PVA43 Vesicle-associated protein 4-3, Arabidopsis thaliana

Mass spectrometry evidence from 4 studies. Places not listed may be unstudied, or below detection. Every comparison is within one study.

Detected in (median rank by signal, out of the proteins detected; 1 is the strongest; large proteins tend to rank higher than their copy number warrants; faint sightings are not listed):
seed [rank 4700 of 7800 (1 study)]
whole plant [rank 5600 of 10000 (1 study)]

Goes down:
seedlings of Arabidopsis thaliana Col-0; 150 mM NaCl for 2 days vs untreated, in Col-0: 3.9-fold (n=3)

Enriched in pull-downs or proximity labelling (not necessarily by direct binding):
streptavidin pull-downs from roots of Arabidopsis thaliana seedlings fed biotin; CASP1-TurboID vs cytosolic TurboID: quantified only in CASP1-TurboID (n=3)